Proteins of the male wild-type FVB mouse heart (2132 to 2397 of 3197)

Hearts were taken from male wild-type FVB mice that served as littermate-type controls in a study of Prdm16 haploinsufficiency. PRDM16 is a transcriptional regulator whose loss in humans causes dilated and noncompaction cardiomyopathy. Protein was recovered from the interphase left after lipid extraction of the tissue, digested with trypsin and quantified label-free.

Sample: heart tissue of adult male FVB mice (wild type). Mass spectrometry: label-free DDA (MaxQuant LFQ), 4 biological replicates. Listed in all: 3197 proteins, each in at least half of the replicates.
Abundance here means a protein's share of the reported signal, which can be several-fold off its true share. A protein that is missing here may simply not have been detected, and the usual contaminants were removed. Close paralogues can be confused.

Gene name	Accession	Description	Amount (ppm)	Detected in
Pdlim7	Q3TJD7	PDZ and LIM domain protein 7	10	4/4
Paip1	Q8VE62	Polyadenylate-binding protein-interacting protein 1	10	4/4
Ace	P09470	Angiotensin-converting enzyme	10	4/4
Mtus1	Q5HZI1	Microtubule-associated tumor suppressor 1 homolog	10	4/4
Ppat	Q8CIH9	Amidophosphoribosyltransferase	10	4/4
Nbas	E9Q411	Neuroblastoma amplified sequence	10	4/4
Klhl40	Q9D783	Kelch-like protein 40	10	4/4
Homer1	Q9Z2Y3	Homer protein homolog 1	10	4/4
Aox1	O54754	Aldehyde oxidase 1	10	4/4
Ciapin1	Q8WTY4	Anamorsin	10	4/4
Akap9	Q70FJ1	A-kinase anchor protein 9	9.9	4/4
Afg3l1	Q920A7	Mitochondrial inner membrane m-AAA protease component AFG3L1	9.9	4/4
Arl1	P61211	ADP-ribosylation factor-like protein 1	9.8	4/4
Hdac2	P70288	Histone deacetylase 2	9.8	4/4
Col5a2	Q3U962	Collagen alpha-2(V) chain	9.8	4/4
Nars1	Q8BP47	Asparagine--tRNA ligase, cytoplasmic	9.8	4/4
Snca	O55042	Alpha-synuclein	9.8	4/4
Eif2b5	Q8CHW4	Translation initiation factor eIF2B subunit epsilon	9.7	4/4
Cox19	Q8K0C8	Cytochrome c oxidase assembly protein COX19	9.7	4/4
Ptgis	O35074	Prostacyclin synthase	9.7	4/4
Atpaf2	Q91YY4	ATP synthase mitochondrial F1 complex assembly factor 2	9.7	4/4
Afm	O89020	Afamin	9.7	4/4
Plxnb2	B2RXS4	Plexin-B2	9.7	4/4
Eps15	P42567	Epidermal growth factor receptor substrate 15	9.7	4/4
Cr1l	Q64735	Complement component receptor 1-like protein	9.6	4/4
Abhd14b	Q8VCR7	Putative protein-lysine deacylase ABHD14B	9.6	4/4
Atl3	Q91YH5	Atlastin-3	9.6	4/4
Pir	Q9D711	Pirin	9.6	4/4
Preb	Q9WUQ2	Guanine nucleotide-exchange factor SEC12	9.6	4/4
Mrpl22	Q8BU88	Large ribosomal subunit protein uL22m	9.6	4/4
Vps37c	Q8R105	Vacuolar protein sorting-associated protein 37C	9.6	4/4
Cbl	P22682	E3 ubiquitin-protein ligase CBL	9.5	4/4
Trappc10	Q3TLI0	Trafficking protein particle complex subunit 10	9.5	4/4
Nek9	Q8K1R7	Serine/threonine-protein kinase Nek9	9.4	4/4
Rras	P10833	Ras-related protein R-Ras	9.4	4/4
Pars2	Q8CFI5	Probable proline--tRNA ligase, mitochondrial	9.4	4/4
Ppp2r5e	Q61151	Serine/threonine-protein phosphatase 2A 56 kDa regulatory subunit epsilon isoform	9.4	4/4
Grb2	Q60631	Growth factor receptor-bound protein 2	9.4	4/4
Pals2	Q9JLB0	Protein PALS2	9.4	4/4
Psme4	Q5SSW2	Proteasome activator complex subunit 4	9.4	4/4
Poldip2	Q91VA6	Polymerase delta-interacting protein 2	9.4	4/4
Stau2	Q8CJ67	Double-stranded RNA-binding protein Staufen homolog 2	9.3	4/4
Babam2	Q8K3W0	BRISC and BRCA1-A complex member 2	9.3	4/4
Aamdc	Q8R0P4	Mth938 domain-containing protein	9.3	4/4
Sec23ip	Q6NZC7	SEC23-interacting protein	9.3	4/4
Nfib	P97863	Nuclear factor 1 B-type	9.3	3/4
Fam98b	Q80VD1	Protein FAM98B	9.3	4/4
Ube2k	P61087	Ubiquitin-conjugating enzyme E2 K	9.3	4/4
Mrps21	P58059	Small ribosomal subunit protein bS21m	9.2	4/4
Prrc2c	Q3TLH4	Protein PRRC2C	9.2	4/4
Eif5b	Q05D44	Eukaryotic translation initiation factor 5B	9.2	4/4
Otud6b	Q8K2H2	Deubiquitinase OTUD6B	9.2	4/4
Gm56451	A0A338P6I9	Predicted gene, 56451	9.2	4/4
Tomm20	Q9DCC8	Mitochondrial import receptor subunit TOM20 homolog	9.2	4/4
Hdgfl3	Q9JMG7	Hepatoma-derived growth factor-related protein 3	9.2	4/4
Dkc1	Q9ESX5	H/ACA ribonucleoprotein complex subunit DKC1	9.1	4/4
Lims2	Q91XD2	LIM and senescent cell antigen-like-containing domain protein 2	9.1	4/4
Nek7	Q9ES74	Serine/threonine-protein kinase Nek7	9.1	4/4
Cnpy2	Q9QXT0	Protein canopy homolog 2	9	4/4
Bpnt1	Q9Z0S1	3'(2'),5'-bisphosphate nucleotidase 1	9	4/4
Tars3	Q8BLY2	Threonine--tRNA ligase 2, cytoplasmic	9	4/4
Kif15	Q6P9L6	Kinesin-like protein KIF15	9	4/4
Dnah8	Q91XQ0	Dynein axonemal heavy chain 8	9	2/4
Fam210a	Q8BGY7	Protein FAM210A	9	4/4
Popdc2	Q9ES82	Popeye domain-containing protein 2	9	4/4
Ddah1	Q9CWS0	N(G),N(G)-dimethylarginine dimethylaminohydrolase 1	8.9	4/4
Ltbp1	Q8CG19	Latent-transforming growth factor beta-binding protein 1	8.9	4/4
Mrpl58	Q8R035	Large ribosomal subunit protein mL62	8.9	4/4
Hycc1	Q6P9N1	Hyccin	8.9	4/4
Akr1e2	Q9DCT1	1,5-anhydro-D-fructose reductase	8.9	4/4
Acss2	Q9QXG4	Acetyl-coenzyme A synthetase, cytoplasmic	8.9	4/4
Pde12	Q3TIU4	2',5'-phosphodiesterase 12	8.8	4/4
Prorsd1	Q9D820	Prolyl-tRNA synthetase associated domain-containing protein 1	8.8	4/4
Tbl2	Q9R099	Transducin beta-like protein 2	8.8	4/4
Psmb4	P99026	Proteasome subunit beta type-4	8.8	4/4
Nisch	Q80TM9	Nischarin	8.8	4/4
Mlf1	Q9QWV4	Myeloid leukemia factor 1	8.8	4/4
Tmem30a	Q8VEK0	Cell cycle control protein 50A	8.8	4/4
Ppm1b	P36993	Protein phosphatase 1B	8.8	4/4
Hras	Q61411	GTPase HRas	8.8	4/4
Drg1	P32233	Developmentally-regulated GTP-binding protein 1	8.8	4/4
Pon3	Q62087	Serum paraoxonase/lactonase 3	8.8	4/4
Kcmf1	Q80UY2	E3 ubiquitin-protein ligase KCMF1	8.8	4/4
Usp4	P35123	Ubiquitin carboxyl-terminal hydrolase 4	8.7	4/4
Nedd4l	Q8CFI0	E3 ubiquitin-protein ligase NEDD4-like	8.7	4/4
Col16a1	Q8BLX7	Collagen alpha-1(XVI) chain	8.7	4/4
Atp6v1e1	P50518	V-type proton ATPase subunit E 1	8.7	4/4
Prkab2	Q6PAM0	5'-AMP-activated protein kinase subunit beta-2	8.6	4/4
Acy1	Q99JW2	Aminoacylase-1	8.6	4/4
Abhd5	Q9DBL9	1-acylglycerol-3-phosphate O-acyltransferase ABHD5	8.6	4/4
Pnpo	Q91XF0	Pyridoxine-5'-phosphate oxidase	8.6	4/4
Myl7	Q9QVP4	Myosin regulatory light chain 2, atrial isoform	8.6	4/4
Ccar1	Q8CH18	Cell division cycle and apoptosis regulator protein 1	8.6	4/4
Col18a1	P39061	Collagen alpha-1(XVIII) chain	8.6	4/4
Chpt1	Q8C025	Cholinephosphotransferase 1	8.6	4/4
Ptk2	P34152	Focal adhesion kinase 1	8.5	4/4
Sik3	Q6P4S6	Serine/threonine-protein kinase SIK3	8.5	4/4
Acot1	O55137	Acyl-coenzyme A thioesterase 1	8.5	4/4
Psmb3	Q9R1P1	Proteasome subunit beta type-3	8.4	4/4
Dnajc5	P60904	DnaJ homolog subfamily C member 5	8.4	4/4
Atp2b4	Q6Q477	Plasma membrane calcium-transporting ATPase 4	8.4	4/4
Marcks	P26645	Myristoylated alanine-rich C-kinase substrate	8.4	4/4
Prkca	P20444	Protein kinase C alpha type	8.4	4/4
Slc20a2	Q80UP8	Sodium-dependent phosphate transporter 2	8.3	4/4
Dennd4c	A6H8H2	DENN domain-containing protein 4C	8.3	4/4
Igkv12-41	P01635	Immunoglobulin kappa chain variable 12-41	8.3	4/4
Tapbp	Q9R233	Tapasin	8.3	4/4
Scrib	Q80U72	Protein scribble homolog	8.3	4/4
Rufy3	Q9D394	Protein RUFY3	8.3	4/4
Golga3	P55937	Golgin subfamily A member 3	8.3	4/4
Lpin1	Q91ZP3	Phosphatidate phosphatase LPIN1	8.3	4/4
Gtf2i	Q9ESZ8	General transcription factor II-I	8.3	4/4
Abraxas2	Q3TCJ1	BRISC complex subunit Abraxas 2	8.3	4/4
Ssr4	Q62186	Translocon-associated protein subunit delta	8.3	4/4
Acot8	P58137	Acyl-coenzyme A thioesterase 8	8.3	4/4
Uchl5	Q9WUP7	Ubiquitin carboxyl-terminal hydrolase isozyme L5	8.2	4/4
Ruvbl2	Q9WTM5	RuvB-like 2	8.2	4/4
Blvrb	Q923D2	Flavin reductase (NADPH)	8.2	4/4
Foxred1	Q3TQB2	FAD-dependent oxidoreductase domain-containing protein 1	8.2	4/4
Bola2	Q8BGS2	BolA-like protein 2	8.2	4/4
Tcea1	P10711	Transcription elongation factor A protein 1	8.2	4/4
Ruvbl1	P60122	RuvB-like 1	8.2	4/4
Clcc1	Q99LI2	Chloride channel CLIC-like protein 1	8.2	4/4
Hmbs	P22907	Porphobilinogen deaminase	8.1	4/4
Abhd12	Q99LR1	Lysophosphatidylserine lipase ABHD12	8.1	4/4
Clasp2	Q8BRT1	CLIP-associating protein 2	8.1	4/4
Ppox	P51175	Protoporphyrinogen oxidase	8.1	4/4
Mtus2	Q3UHD3	Microtubule-associated tumor suppressor candidate 2 homolog	8.1	4/4
Stk38l	Q7TSE6	Serine/threonine-protein kinase 38-like	8.1	4/4
Rab8a	P55258	Ras-related protein Rab-8A	8.1	4/4
Nptn	P97300	Neuroplastin	8.1	4/4
Alpk3	Q924C5	Alpha-protein kinase 3	8.1	4/4
Sun1	Q9D666	SUN domain-containing protein 1	8.1	4/4
Osbpl8	B9EJ86	Oxysterol-binding protein-related protein 8	8.1	4/4
Dctn4	Q8CBY8	Dynactin subunit 4	8	4/4
Cpn2	Q9DBB9	Carboxypeptidase N subunit 2	8	4/4
Mgl2	Q8JZN1	Macrophage galactose N-acetyl-galactosamine specific lectin 2	8	4/4
Stat5b	P42232	Signal transducer and activator of transcription 5B	8	4/4
Hnrnpll	Q921F4	Heterogeneous nuclear ribonucleoprotein L-like	8	4/4
Lrp1	Q91ZX7	Prolow-density lipoprotein receptor-related protein 1	8	4/4
Arhgef7	Q9ES28	Rho guanine nucleotide exchange factor 7	8	3/4
Rcc1	Q8VE37	Regulator of chromosome condensation	8	4/4
Pcnp	Q6P8I4	PEST proteolytic signal-containing nuclear protein	8	4/4
Rab3a	P63011	Ras-related protein Rab-3A	8	4/4
Urod	P70697	Uroporphyrinogen decarboxylase	7.9	4/4
Nhlrc2	Q8BZW8	NHL repeat-containing protein 2	7.9	4/4
Frmd5	Q6P5H6	FERM domain-containing protein 5	7.8	4/4
Cpped1	Q8BFS6	Serine/threonine-protein phosphatase CPPED1	7.8	4/4
Colgalt1	Q8K297	Procollagen galactosyltransferase 1	7.8	4/4
Thumpd1	Q99J36	THUMP domain-containing protein 1	7.8	4/4
Abcb1a	P21447	ATP-dependent translocase ABCB1	7.8	4/4
Stmn1	P54227	Stathmin	7.8	4/4
Jam2	Q9JI59	Junctional adhesion molecule B	7.8	4/4
Rab3ip	Q68EF0	Rab-3A-interacting protein	7.8	4/4
Ube2r2	Q6ZWZ2	Ubiquitin-conjugating enzyme E2 R2	7.8	4/4
Q99KU6	Q99KU6	Bombesin receptor-activated protein C6orf89 homolog	7.8	4/4
Ubr3	Q5U430	E3 ubiquitin-protein ligase UBR3	7.8	4/4
Scamp3	O35609	Secretory carrier-associated membrane protein 3	7.7	4/4
Top1	Q04750	DNA topoisomerase 1	7.7	4/4
Acot11	Q8VHQ9	Acyl-coenzyme A thioesterase 11	7.7	4/4
Guf1	Q8C3X4	Translation factor Guf1, mitochondrial	7.7	4/4
Prep	Q9QUR6	Prolyl endopeptidase	7.7	4/4
Cd9	P40240	CD9 antigen	7.7	4/4
Abcf3	Q8K268	ATP-binding cassette sub-family F member 3	7.7	4/4
Galk2	Q68FH4	N-acetylgalactosamine kinase	7.7	4/4
Cd2ap	Q9JLQ0	CD2-associated protein	7.7	4/4
Usp47	Q8BY87	Ubiquitin carboxyl-terminal hydrolase 47	7.7	4/4
Plvap	Q91VC4	Plasmalemma vesicle-associated protein	7.7	4/4
Coasy	Q9DBL7	Bifunctional coenzyme A synthase	7.6	4/4
Tppp	Q7TQD2	Tubulin polymerization-promoting protein	7.6	4/4
Iigp1	Q9QZ85	Interferon-inducible GTPase 1	7.6	4/4
Lsm5	P62322	U6 snRNA-associated Sm-like protein LSm5	7.6	4/4
Pigs	Q6PD26	GPI-anchor transamidase component PIGS	7.6	4/4
Pdlim4	P70271	PDZ and LIM domain protein 4	7.6	4/4
Ppm1f	Q8CGA0	Protein phosphatase 1F	7.6	4/4
Igf2r	Q07113	Cation-independent mannose-6-phosphate receptor	7.6	4/4
Ltbp4	Q8K4G1	Latent-transforming growth factor beta-binding protein 4	7.6	4/4
Vps36	Q91XD6	Vacuolar protein-sorting-associated protein 36	7.6	4/4
Selenoo	Q9DBC0	Protein adenylyltransferase SelO, mitochondrial	7.6	4/4
Ptpn23	Q6PB44	Tyrosine-protein phosphatase non-receptor type 23	7.6	4/4
Fyttd1	Q91Z49	UAP56-interacting factor	7.5	4/4
Oma1	Q9D8H7	Metalloendopeptidase OMA1, mitochondrial	7.5	4/4
Gltp	Q9JL62	Glycolipid transfer protein	7.5	4/4
Aplp2	Q06335	Amyloid beta precursor like protein 2	7.5	4/4
Metap1	Q8BP48	Methionine aminopeptidase 1	7.5	4/4
Chmp2b	Q8BJF9	Charged multivesicular body protein 2b	7.5	3/4
Nelfb	Q8C4Y3	Negative elongation factor B	7.5	4/4
Rbm20	Q3UQS8	RNA-binding protein 20	7.4	4/4
Abcf1	Q6P542	ATP-binding cassette sub-family F member 1	7.4	4/4
Map1s	Q8C052	Microtubule-associated protein 1S	7.4	4/4
Bnip3	O55003	BCL2/adenovirus E1B 19 kDa protein-interacting protein 3	7.4	4/4
Mmrn2	A6H6E2	Multimerin-2	7.4	4/4
Eppk1	Q8R0W0	Epiplakin	7.4	4/4
Diaph1	O08808	Protein diaphanous homolog 1	7.4	4/4
Tmem223	Q9CQE2	Transmembrane protein 223	7.4	4/4
Nudt6	Q8CH40	Nucleoside diphosphate-linked moiety X motif 6	7.4	4/4
Enpep	P16406	Glutamyl aminopeptidase	7.4	4/4
Ppp3r1	Q63810	Calcineurin subunit B type 1	7.4	4/4
Tmx4	Q8C0L0	Thioredoxin-related transmembrane protein 4	7.3	4/4
Ccdc22	Q9JIG7	Coiled-coil domain-containing protein 22	7.3	4/4
Tpd52	Q62393	Tumor protein D52	7.3	4/4
Shmt1	P50431	Serine hydroxymethyltransferase, cytosolic	7.3	4/4
Bicd2	Q921C5	Protein bicaudal D homolog 2	7.3	4/4
Selenof	Q9ERR7	Selenoprotein F	7.3	4/4
Igkc	P01837	Immunoglobulin kappa constant	7.3	4/4
Srp72	E9Q740	Signal recognition particle subunit SRP72	7.3	3/4
Rps6kb2	Q9Z1M4	Ribosomal protein S6 kinase beta-2	7.3	4/4
Commd3	Q63829	COMM domain-containing protein 3	7.3	4/4
Slc2a3	P32037	Solute carrier family 2, facilitated glucose transporter member 3	7.2	4/4
Nae1	Q8VBW6	NEDD8-activating enzyme E1 regulatory subunit	7.2	4/4
U2af1	Q9D883	Splicing factor U2AF 35 kDa subunit	7.2	4/4
Ndufaf6	A2AIL4	NADH dehydrogenase (ubiquinone) complex I, assembly factor 6	7.2	4/4
Pcdh1	Q8CFX3	Protocadherin 1	7.2	4/4
Trmt10c	Q3UFY8	tRNA methyltransferase 10 homolog C	7.2	4/4
Sar1a	P36536	Small COPII coat GTPase SAR1A	7.2	4/4
Dut	Q9CQ43	Deoxyuridine 5'-triphosphate nucleotidohydrolase	7.2	4/4
Raph1	F2Z3U3	Ras association (RalGDS/AF-6) and pleckstrin homology domains 1	7.2	4/4
Abi1	Q8CBW3	Abl interactor 1	7.2	4/4
Myh7b	A2AQP0	Myosin-7B	7.1	3/4
Trappc9	Q3U0M1	Trafficking protein particle complex subunit 9	7.1	4/4
Niban1	Q3UW53	Protein Niban 1	7.1	4/4
Bnip1	Q6QD59	Vesicle transport protein SEC20	7.1	4/4
Hax1	O35387	HCLS1-associated protein X-1	7.1	4/4
Golga2	Q921M4	Golgin subfamily A member 2	7.1	4/4
Mtor	Q9JLN9	Serine/threonine-protein kinase mTOR	7	4/4
Sub1	P11031	Activated RNA polymerase II transcriptional coactivator p15	7	4/4
Rps24	P62849	Small ribosomal subunit protein eS24	7	4/4
Sncg	Q9Z0F7	Gamma-synuclein	7	4/4
Tefm	Q5SSK3	Transcription elongation factor, mitochondrial	7	4/4
Ppcs	Q8VDG5	Phosphopantothenate--cysteine ligase	7	4/4
Uqcc2	Q9CQY6	Ubiquinol-cytochrome c reductase complex assembly factor 2	7	4/4
Acin1	Q9JIX8	Apoptotic chromatin condensation inducer in the nucleus	7	4/4
Wdfy1	E9Q4P1	WD repeat and FYVE domain-containing protein 1	7	3/4
1600014C10Rik	Q8WUR0	Protein C19orf12 homolog	7	4/4
Sntb2	Q61235	Beta-2-syntrophin	7	4/4
Coa5	Q99M07	Cytochrome c oxidase assembly factor 5	7	4/4
Dguok	Q9QX60	Deoxyguanosine kinase, mitochondrial	7	3/4
Stx16	Q8BVI5	Syntaxin-16	6.9	4/4
Clptm1	Q8VBZ3	Putative lipid scramblase CLPTM1	6.9	4/4
Ciao3	Q7TMW6	Cytosolic iron-sulfur assembly component 3	6.9	4/4
Rnls	A7RDN6	Renalase	6.9	4/4
Hspb3	Q9QZ57	Heat shock protein beta-3	6.9	4/4
Pitpnb	P53811	Phosphatidylinositol transfer protein beta isoform	6.9	4/4
Nrdc	Q8BHG1	Nardilysin	6.9	4/4
Gapvd1	Q6PAR5	GTPase-activating protein and VPS9 domain-containing protein 1	6.9	4/4
Fv1	P70213	Friend virus susceptibility protein 1	6.8	4/4
Pisd	Q8BSF4	Phosphatidylserine decarboxylase proenzyme, mitochondrial	6.8	4/4
Serpina1d	Q00897	Alpha-1-antitrypsin 1-4	6.8	4/4
Atp6v0a1	Q9Z1G4	V-type proton ATPase 116 kDa subunit a 1	6.8	4/4
Klc2	O88448	Kinesin light chain 2	6.8	4/4
Ggct	Q9D7X8	Gamma-glutamylcyclotransferase	6.8	4/4
Fmnl3	Q6ZPF4	Formin-like protein 3	6.8	4/4
Uba5	Q8VE47	Ubiquitin-like modifier-activating enzyme 5	6.7	4/4
Styxl2	Q148W8	Serine/threonine/tyrosine-interacting-like protein 2	6.7	4/4
Rock1	P70335	Rho-associated protein kinase 1	6.7	4/4
Septin8	Q8CHH9	Septin-8	6.7	4/4
Derl1	Q99J56	Derlin-1	6.7	4/4
Pin1	Q9QUR7	Peptidyl-prolyl cis-trans isomerase NIMA-interacting 1	6.7	4/4
Pam	P97467	Peptidyl-glycine alpha-amidating monooxygenase	6.7	4/4
Abracl	Q4KML4	Costars family protein ABRACL	6.7	4/4
Ttc1	Q91Z38	Tetratricopeptide repeat protein 1	6.6	4/4
Parp3	Q3ULW8	Protein mono-ADP-ribosyltransferase PARP3	6.6	4/4
Arfgap2	Q99K28	ADP-ribosylation factor GTPase-activating protein 2	6.6	4/4
Rftn1	Q6A0D4	Raftlin	6.6	4/4
Dnm3	Q8BZ98	Dynamin-3	6.6	4/4
Sf3b2	Q3UJB0	Splicing factor 3B subunit 2	6.6	4/4